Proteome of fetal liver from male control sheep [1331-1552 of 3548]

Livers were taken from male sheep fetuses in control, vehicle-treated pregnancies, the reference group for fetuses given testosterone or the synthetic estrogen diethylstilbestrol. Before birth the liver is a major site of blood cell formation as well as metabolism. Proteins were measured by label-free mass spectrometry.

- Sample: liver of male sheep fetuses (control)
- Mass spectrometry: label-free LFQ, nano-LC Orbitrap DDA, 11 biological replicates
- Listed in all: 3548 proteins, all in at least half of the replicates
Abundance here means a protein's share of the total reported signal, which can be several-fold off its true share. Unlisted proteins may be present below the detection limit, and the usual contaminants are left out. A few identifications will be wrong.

- Peptidase D (PEPD) [F6Q234] from Bos taurus | 51 ppm
- Major capsid protein L1 (L1) [K9M9L5] from Equus caballus papillomavirus 4 | 51 ppm
- Ras suppressor protein 1 (RSU1) [Q5E9C0] from Bos taurus | 51 ppm
- Ubiquitinyl hydrolase 1 (USP5) [F1N3P2] from Bos taurus | 51 ppm
- Paraspeckle component 1 (PSPC1) [Q1LZD9] from Bos taurus | 51 ppm
- Malectin (MLEC) [A6H797] from Bos taurus | 51 ppm
- DEK protein (DEK) [A5PJQ1] from Bos taurus | 51 ppm
- Heterochromatin protein 1-binding protein 3 (HP1BP3) [Q08DU9] from Bos taurus | 50 ppm
- Galactokinase 2 (GALK2) [F1MFK7] from Bos taurus | 50 ppm
- Unconventional myosin-Ic (MYO1C) [Q27966] from Bos taurus | 50 ppm
- LanC like 1 (LANCL1) [W5QD23] from Ovis aries | 50 ppm
- Translocated promoter region, nuclear basket protein (TPR) [W5P9L8] from Ovis aries | 50 ppm
- Casein kinase II subunit beta (CSNK2B) [P67872] from Bos taurus | 50 ppm
- Clustered mitochondria protein homolog (CLUH) [A0A286ZPZ5] from Sus scrofa | 50 ppm
- Splicing factor U2AF 35 kDa subunit (U2AF1) [A1A4K8] from Bos taurus | 50 ppm
- Uncharacterized protein (W5Q8S1) from Ovis aries | 50 ppm
- Epiplakin 1 (EPPK1) [A0A287A6K2] from Sus scrofa | 50 ppm
- NADH dehydrogenase [ubiquinone] 1 alpha subcomplex subunit 2 (NDUFA2) [Q02370] from Bos taurus | 50 ppm
- Dopa decarboxylase (DDC) [W5PYB5] from Ovis aries | 50 ppm
- MLYCD protein (MLYCD) [A5PJC5] from Bos taurus | 49 ppm
- Peptidase, mitochondrial processing alpha subunit (PMPCA) [W5P1Z5] from Ovis aries | 49 ppm
- V-type proton ATPase subunit B, brain isoform (ATP6V1B2) [P31408] from Bos taurus | 49 ppm
- Eukaryotic translation initiation factor 3 subunit C (EIF3C) [Q3SYW6] from Bos taurus | 49 ppm
- Tetratricopeptide repeat protein 36 (TTC36) [Q3SZV0] from Bos taurus | 49 ppm
- Malignant T-cell-amplified sequence (LOC101111215) [W5P3F6] from Ovis aries | 49 ppm
- Acyl-coenzyme A oxidase (ACOX3) [W5PTR6] from Ovis aries | 49 ppm
- DEAD-box helicase 5 (DDX5) [F6ZKZ4] from Equus caballus | 49 ppm
- SUB1 homolog, transcriptional regulator (SUB1) [F6QR51] from Equus caballus | 49 ppm
- Alcohol dehydrogenase 6 (Class V) (ADH6) [Q2KII0] from Bos taurus | 49 ppm
- Ubiquitin-like modifier-activating enzyme 5 (UBA5) [A7MAZ3] from Bos taurus | 49 ppm
- Cathelin-related peptide SC5 (SC5) [P49929] from Ovis aries | 49 ppm
- Phosphoribosyl pyrophosphate synthetase 1-like 1 (PRPS1L1) [F1MBV2] from Bos taurus | 49 ppm
- U2 snRNP auxiliary factor large subunit (U2AF2) [W5NSJ7] from Ovis aries | 49 ppm
- Aprotinin (LOC100158011) [B0LXF7] from Sus scrofa | 48 ppm
- Cytochrome P450 isoform 2J (Q08ET7) from Ovis aries | 48 ppm
- Annexin (ANXA7) [W5PCN2] from Ovis aries | 48 ppm
- Cytochrome b-c1 complex subunit 7 (UQCRB) [P00129] from Bos taurus | 48 ppm
- Cytosol aminopeptidase (LAP3) [P28839] from Sus scrofa | 48 ppm
- SEC23 interacting protein (SEC23IP) [W5P1F8] from Ovis aries | 48 ppm
- Eukaryotic translation initiation factor 5 (EIF5) [W5P6I6] from Ovis aries | 48 ppm
- Protein-L-isoaspartate(D-aspartate) O-methyltransferase (PCMT1) [P15246] from Bos taurus | 48 ppm
- COP9 signalosome complex subunit 3 (COPS3) [A6H7B5] from Bos taurus | 48 ppm
- Peroxiredoxin 3 (PRDX3) [F6Z7J2] from Equus caballus | 48 ppm
- NSFL1 cofactor p47 (NSFL1C) [Q3SZC4] from Bos taurus | 48 ppm
- Ankyrin 3 (ANK3) [W5P2C2] from Ovis aries | 48 ppm
- ATPase family AAA domain-containing protein 1 (ATAD1) [Z4YH78] from Bos taurus | 48 ppm
- Saposin-B-Val (PSAP) [I3LS26] from Sus scrofa | 48 ppm
- Fatty acid binding protein 5 (FABP5) [B9VH00] from Ovis aries | 48 ppm
- RUN and SH3 domain containing 1 (RUSC1) [W5P2J9] from Ovis aries | 48 ppm
- Coenzyme A synthase (COASY) [E1BEL9] from Bos taurus | 48 ppm
- UBA2 protein (UBA2) [A4FV12] from Bos taurus | 48 ppm
- Eukaryotic translation initiation factor 4E (EIF4E) [Q9N0T5] from Bos taurus | 47 ppm
- Pyruvate carboxylase (PC) [W5PG75] from Ovis aries | 47 ppm
- NADH:ubiquinone oxidoreductase subunit B7 (NDUFB7) [W5P5V3] from Ovis aries | 47 ppm
- Envelope glycoprotein 4 (A0A286LXT6) from Porcine reproductive and respiratory syndrome virus | 47 ppm
- AP-1 complex subunit mu-1 (AP1M1) [Q2KJ81] from Bos taurus | 47 ppm
- Elongation factor Ts, mitochondrial (TSFM) [P43896] from Bos taurus | 47 ppm
- Ras-related C3 botulinum toxin substrate 1 (RAC1) [P62998] from Bos taurus | 47 ppm
- Protein S100 (S100A12) [W5NQJ0] from Ovis aries | 47 ppm
- Glutamate--cysteine ligase regulatory subunit (GCLM) [Q2T9Y6] from Bos taurus | 47 ppm
- p21 (RAC1) activated kinase 2 (PAK2) [F1SQW0] from Sus scrofa | 47 ppm
- Structural maintenance of chromosomes protein (SMC3) [F6V3Z8] from Equus caballus | 47 ppm
- ATP binding cassette subfamily E member 1 (ABCE1) [A4IFE6] from Bos taurus | 47 ppm
- Sorting nexin-1 (SNX1) [Q05B62] from Bos taurus | 47 ppm
- Nuclear pore complex protein Nup93 (NUP93) [A5PJZ5] from Bos taurus | 47 ppm
- Filamin B (FLNB) [A0A287AHQ3] from Sus scrofa | 46 ppm
- Clathrin light chain A (CLTA) [P04973] from Bos taurus | 46 ppm
- Ubiquitin carboxyl-terminal hydrolase isozyme L1 (UCHL1) [P23356] from Bos taurus | 46 ppm
- cAMP-dependent protein kinase catalytic subunit alpha (PRKACA) [W5P925] from Ovis aries | 46 ppm
- N-acylethanolamine acid amidase (NAAA) [W5Q3E4] from Ovis aries | 46 ppm
- Syntaxin binding protein 2 (STXBP2) [W5NW17] from Ovis aries | 46 ppm
- Methyltransferase like 7A (LOC101117657) [Q3MHK8] from Bos taurus | 46 ppm
- Ferrochelatase (FECH) [W5P586] from Ovis aries | 46 ppm
- Phospholysine phosphohistidine inorganic pyrophosphate phosphatase (LHPP) [Q0VD18] from Bos taurus | 46 ppm
- Aspartate dehydrogenase domain containing (ASPDH) [W5PX74] from Ovis aries | 46 ppm
- Uridine phosphorylase (UPP1) [F1N0Y0] from Bos taurus | 46 ppm
- 26S proteasome non-ATPase regulatory subunit 4 (PSMD4) [Q58DA0] from Bos taurus | 46 ppm
- Signal recognition particle subunit SRP54 (SRP54) [Q2T9U1] from Bos taurus | 46 ppm
- Small nuclear ribonucleoprotein Sm D2 (SNRPD2) [Q3SZF8] from Bos taurus | 45 ppm
- Eukaryotic translation initiation factor 2 subunit 2 (EIF2S2) [Q5E9D0] from Bos taurus | 45 ppm
- Mitochondrial pyruvate carrier (MPC2) [F1RPU8] from Sus scrofa | 45 ppm
- Phosphoglycerate kinase 1 (PGK1) [P00559] from Equus caballus | 45 ppm
- Tetraspanin (CD81) [B2MVW1] from Ovis aries | 45 ppm
- Serine/arginine-rich splicing factor 3 (SRSF3) [Q3SZR8] from Bos taurus | 45 ppm
- PICALM protein (PICALM) [A7MB23] from Bos taurus | 45 ppm
- Transducin beta like 2 (TBL2) [W5PSB2] from Ovis aries | 45 ppm
- Calcium/calmodulin-dependent protein kinase type II subunit delta (CAMK2D) [Q95266] from Sus scrofa | 45 ppm
- Dolichol-phosphate mannosyltransferase subunit 1 (DPM1) [Q1JQ93] from Bos taurus | 45 ppm
- Acetyl-CoA acyltransferase 1 (ACAA1) [Q3ZC41] from Bos taurus | 45 ppm
- Uncharacterized protein (SMARCA1) [F6SMK7] from Equus caballus | 45 ppm
- RNA binding motif protein 12B (RBM12B) [E1B7G5] from Bos taurus | 45 ppm
- Tetratricopeptide repeat domain 38 (TTC38) [W5QDU4] from Ovis aries | 45 ppm
- Apolipoprotein A1 (APOA1) [W5NX51] from Ovis aries | 45 ppm
- Prothrombin (F2) [C8BKD1] from Ovis aries | 44 ppm
- Mannosyl-oligosaccharide glucosidase (MOGS) [W5PT15] from Ovis aries | 44 ppm
- SEC14-like protein 2 (SEC14L2) [P58875] from Bos taurus | 44 ppm
- Dehydrogenase/reductase SDR family member 11 (DHRS11) [Q3ZBV9] from Bos taurus | 44 ppm
- 3-hydroxy-3-methylglutaryl coenzyme A synthase (HMGCS1) [W5PFV0] from Ovis aries | 44 ppm
- Transaldolase (TALDO1) [W5P7X3] from Ovis aries | 44 ppm
- Ras-related protein Rab-5A (RAB5A) [Q0IIG7] from Bos taurus | 44 ppm
- Ras-related protein Rab-11A (RAB11A) [Q52NJ1] from Bos taurus | 44 ppm
- Uncharacterized protein (DAZAP1) [A0A286ZID6] from Sus scrofa | 44 ppm
- Glutaredoxin-1 (GLRX) [P10575] from Bos taurus | 44 ppm
- B-cell receptor-associated protein 31 (BCAP31) [Q5E9F1] from Bos taurus | 44 ppm
- Uncharacterized protein (LOC101111247) [F1MF76] from Bos taurus | 44 ppm
- ATP-dependent 6-phosphofructokinase, muscle type (PFKM) [Q0IIG5] from Bos taurus | 43 ppm
- Methylmalonyl-CoA epimerase (MCEE) [W5Q336] from Ovis aries | 43 ppm
- EPS8 like 2 (EPS8L2) [G5E5T1] from Bos taurus | 43 ppm
- GrpE protein homolog (GRPEL1) [F6Z2R9] from Equus caballus | 43 ppm
- High mobility group protein B2 (HMGB2) [P40673] from Bos taurus | 43 ppm
- Actin-related protein 2/3 complex subunit 5 (ARPC5) [Q3SYX9] from Bos taurus | 43 ppm
- Proteasome 26S subunit, non-ATPase 8 (PSMD8) [F1MYH8] from Bos taurus | 43 ppm
- Proteasome 26S subunit, non-ATPase 10 (PSMD10) [A0A287ACY7] from Sus scrofa | 43 ppm
- Calpastatin isoform III (CAST) [C3V6M6] from Ovis aries | 43 ppm
- CPXV199 protein (CPXV199) [A0A1X9T761] from Cowpox virus | 43 ppm
- Obg-like ATPase 1 (OLA1) [Q2HJ33] from Bos taurus | 43 ppm
- Terpene cyclase/mutase family member (LSS) [W5PU19] from Ovis aries | 43 ppm
- Mitochondrial import receptor subunit TOM22 homolog (TOMM22) [A6QPI6] from Bos taurus | 43 ppm
- Clathrin interactor 1 (CLINT1) [A7Z035] from Bos taurus | 43 ppm
- Guanine monophosphate synthase (GMPS) [W5NYV7] from Ovis aries | 43 ppm
- Phosphoinositide phospholipase C (PLCD1) [W5NRL0] from Ovis aries | 43 ppm
- U6 snRNA-associated Sm-like protein LSm2 (LSM2) [A6QQV3] from Bos taurus | 43 ppm
- Protoporphyrinogen oxidase (PPOX) [W5PIT5] from Ovis aries | 42 ppm
- Uncharacterized protein (W5NU07) from Ovis aries | 42 ppm
- Histone acetyltransferase type B catalytic subunit (HAT1) [Q58DR1] from Bos taurus | 42 ppm
- U1 small nuclear ribonucleoprotein A (SNRPA) [Q2KIR1] from Bos taurus | 42 ppm
- Branched chain keto acid dehydrogenase E1 subunit beta (BCKDHB) [W5PB88] from Ovis aries | 42 ppm
- BCL2 like 13 (BCL2L13) [F1MNK0] from Bos taurus | 42 ppm
- Uncharacterized protein (W5NRR0) from Ovis aries | 42 ppm
- Heterogeneous nuclear ribonucleoprotein A0 (HNRNPA0) [F6RSR1] from Bos taurus | 42 ppm
- Elongator complex protein 3 (ELP3) [W5PZW0] from Ovis aries | 42 ppm
- DnaJ heat shock protein family (Hsp40) member C9 (DNAJC9) [F1MTK0] from Bos taurus | 42 ppm
- Starch binding domain 1 (STBD1) [W5Q6F1] from Ovis aries | 42 ppm
- Insulin-degrading enzyme (IDE) [Q24K02] from Bos taurus | 42 ppm
- Acyl-CoA dehydrogenase, very long chain (ACADVL) [F1ST43] from Sus scrofa | 42 ppm
- NADH dehydrogenase [ubiquinone] 1 subunit C2 (NDUFC2) [W5P9Q8] from Ovis aries | 42 ppm
- Carnitine O-palmitoyltransferase (CPT1A) [E1BKY3] from Bos taurus | 42 ppm
- Uncharacterized protein (LOC101105863) [W5NYZ2] from Ovis aries | 42 ppm
- Dyskeratosis congenita 1 (DKC1) [C5ISB3] from Ovis aries | 41 ppm
- Succinate dehydrogenase (quinone) (SDHA) [G3MY67] from Bos taurus | 41 ppm
- Growth factor receptor-bound protein 2-like protein (GRB2) [L7MSX1] from Equus caballus | 41 ppm
- Adapter SH3BGRL (SH3BGRL) [Q58DU7] from Bos taurus | 41 ppm
- Complement C6 (C6) [W5PGT6] from Ovis aries | 41 ppm
- Coronin-1A (CORO1A) [Q92176] from Bos taurus | 41 ppm
- Glycyl-tRNA synthetase (GARS) [W5PDU8] from Ovis aries | 41 ppm
- Azurocidin 1 (AZU1) [G3N0Q8] from Bos taurus | 41 ppm
- AP-3 complex subunit mu-1 (AP3M1) [Q24K11] from Bos taurus | 41 ppm
- Mitochondrial glutamate carrier 1 (SLC25A22) [Q08DK4] from Bos taurus | 41 ppm
- Complement factor I (CFI) [W5P5I0] from Ovis aries | 41 ppm
- ADP-ribosylation factor 6 (ARF6) [Q007T5] from Sus scrofa | 41 ppm
- Acylglycerol kinase (AGK) [W5PW84] from Ovis aries | 41 ppm
- CDGSH iron-sulfur domain-containing protein 2 (CISD2) [Q05B71] from Bos taurus | 41 ppm
- MICOS complex subunit (CHCHD3) [B2LYK7] from Ovis aries | 41 ppm
- Glutathione synthetase (GSS) [W5PMH1] from Ovis aries | 41 ppm
- Small COPII coat GTPase SAR1A (SAR1A) [Q52NJ3] from Bos taurus | 41 ppm
- NYN domain and retroviral integrase containing (NYNRIN) [F6X1K7] from Equus caballus | 40 ppm
- Uncharacterized protein (LOC101117146) [W5PHP7] from Ovis aries | 40 ppm
- Protein kinase C and casein kinase substrate in neurons 2 (PACSIN2) [Q1RMR9] from Bos taurus | 40 ppm
- Glyoxylate and hydroxypyruvate reductase (GRHPR) [W5PPD5] from Ovis aries | 40 ppm
- Adenine phosphoribosyltransferase (APRT) [Q56JW4] from Bos taurus | 40 ppm
- Actin-related protein 2/3 complex subunit (ARPC1B) [B5APU6] from Sus scrofa | 40 ppm
- GLRX5 protein (GLRX5) [A6QLZ6] from Bos taurus | 40 ppm
- ELAV-like protein (ELAVL1) [Q3ZCE2] from Bos taurus | 40 ppm
- Inositol monophosphatase 1 (IMPA1) [P20456] from Bos taurus | 40 ppm
- Alpha-1-B glycoprotein (A1BG) [W5P101] from Ovis aries | 40 ppm
- StAR related lipid transfer domain containing 10 (STARD10) [F6TUB9] from Equus caballus | 40 ppm
- Large ribosomal subunit protein eL33 (RPL35A) [Q56JY1] from Bos taurus | 40 ppm
- SEC24 homolog D, COPII coat complex component (SEC24D) [F1MV07] from Bos taurus | 40 ppm
- EH domain-containing protein 1 (EHD1) [Q5E9R3] from Bos taurus | 40 ppm
- SEC14 like lipid binding 6 (SEC14L6) [W5PDI5] from Ovis aries | 39 ppm
- Kynurenine 3-monooxygenase (KMO) [W5PF22] from Ovis aries | 39 ppm
- Very-long-chain enoyl-CoA reductase (TECR) [Q3ZCD7] from Bos taurus | 39 ppm
- Saccharopine dehydrogenase (putative) (SCCPDH) [W5P0V6] from Ovis aries | 39 ppm
- Golgi phosphoprotein 3 (GOLPH3) [Q1RMW9] from Bos taurus | 39 ppm
- Uncharacterized protein (LOC101120889) [W5P266] from Ovis aries | 39 ppm
- ATP-dependent (S)-NAD(P)H-hydrate dehydratase (CARKD) [W5PA75] from Ovis aries | 39 ppm
- N-ribosyldihydronicotinamide:quinone reductase 2 (NQO2) [W5NUJ5] from Ovis aries | 39 ppm
- cAMP-dependent protein kinase regulatory subunit type II alpha (PRKAR2A) [C1PIG4] from Sus scrofa | 39 ppm
- Cadherin 16 (CDH16) [W5NWL5] from Ovis aries | 39 ppm
- Calpain 1 catalytic subunit (CAPN1) [F1DAU3] from Capra hircus | 39 ppm
- Ran GTPase activating protein 1 (RANGAP1) [F1MFD5] from Bos taurus | 39 ppm
- Erythrocyte membrane protein band 4.1 like 2 (EPB41L2) [W5PWQ5] from Ovis aries | 39 ppm
- T-complex protein 1 subunit beta (CCT2) [Q3ZBH0] from Bos taurus | 39 ppm
- Uncharacterized protein (ASL) [F1RJH8] from Sus scrofa | 39 ppm
- Phosphoglucomutase 2 (PGM2) [W5PJD0] from Ovis aries | 39 ppm
- SH3 domain containing GRB2 like 1, endophilin A2 (SH3GL1) [W5PJJ0] from Ovis aries | 39 ppm
- Myosin light chain 1/3, skeletal muscle isoform (MYL1) [A0JNJ5] from Bos taurus | 39 ppm
- Uncharacterized protein (W5NUX8) from Ovis aries | 39 ppm
- Sulfotransferase (SULT1B1) [W5PJL5] from Ovis aries | 39 ppm
- SURP and G-patch domain containing 2 (SUGP2) [W5PJ99] from Ovis aries | 39 ppm
- Eukaryotic translation initiation factor 5B (EIF5B) [W5PV90] from Ovis aries | 38 ppm
- Tyrosine-protein phosphatase non-receptor type (PTPN6) [W5P4P3] from Ovis aries | 38 ppm
- MGF [A0A0C5B2C7] from African swine fever virus | 38 ppm
- 2-oxo-4-hydroxy-4-carboxy-5-ureidoimidazoline decarboxylase (URAD) [A5PJD0] from Bos taurus | 38 ppm
- Transforming growth factor beta induced (TGFBI) [W5Q0F3] from Ovis aries | 38 ppm
- Translocase of inner mitochondrial membrane 13 (TIMM13) [F6PLJ2] from Equus caballus | 38 ppm
- Acyl-CoA synthetase short chain family member 2 (ACSS2) [W5PM94] from Ovis aries | 38 ppm
- Uncharacterized protein (W5PHI7) from Ovis aries | 38 ppm
- Spermatogenesis associated serine rich 2 like (SPATS2L) [W5Q344] from Ovis aries | 38 ppm
- Dynactin subunit 2 (DCTN2) [Q3ZCF0] from Bos taurus | 38 ppm
- Uncharacterized protein (LOC101115959) [W5Q9Y6] from Ovis aries | 38 ppm
- Serine/arginine-rich splicing factor 7 (SRSF7) [Q3T106] from Bos taurus | 38 ppm
- Protein arginine methyltransferase NDUFAF7 (NDUFAF7) [W5PI51] from Ovis aries | 38 ppm
- MYB binding protein 1a (MYBBP1A) [W5QCX7] from Ovis aries | 38 ppm
- Lamin A/C (LMNA) [F1MYG5] from Bos taurus | 38 ppm
- Phospholipase A2 group XIIB (PLA2G12B) [E1BFK0] from Bos taurus | 38 ppm
- Peroxiredoxin 2 (PRDX2) [F7BFT1] from Equus caballus | 38 ppm
- Legumain (LGMN) [W5PUH5] from Ovis aries | 37 ppm
- Carboxylic ester hydrolase (CES3) [W5NXA2] from Ovis aries | 37 ppm
- Tryptophan--tRNA ligase, cytoplasmic (WARS1) [P17248] from Bos taurus | 37 ppm
- Methylthioribose-1-phosphate isomerase (MRI1) [W5PEF4] from Ovis aries | 37 ppm
- NADH dehydrogenase [ubiquinone] iron-sulfur protein 7, mitochondrial (NDUFS7) [P42026] from Bos taurus | 37 ppm
- Prostaglandin E synthase 2 (PTGES2) [Q66LN0] from Bos taurus | 37 ppm
- Tectorin alpha (TECTA) [I3LHG2] from Sus scrofa | 37 ppm
- Heme oxygenase 2 (HMOX2) [W5NZV0] from Ovis aries | 37 ppm
- Reticulocalbin 1 (RCN1) [W5Q420] from Ovis aries | 37 ppm
- Alpha-1,4 glucan phosphorylase (PYGL) [F1SFF8] from Sus scrofa | 37 ppm
- Solute carrier family 2, facilitated glucose transporter member 1 (SLC2A1) [P79365] from Ovis aries | 37 ppm
- Uncharacterized protein (LOC101115694) [W5PC47] from Ovis aries | 37 ppm
- 2,4-dienoyl CoA reductase 2 (DECR2) [Q3ZBW6] from Bos taurus | 36 ppm
- Vasodilator-stimulated phosphoprotein (VASP) [Q2TA49] from Bos taurus | 36 ppm
- Tumor protein D52 (TPD52) [E1BE76] from Bos taurus | 36 ppm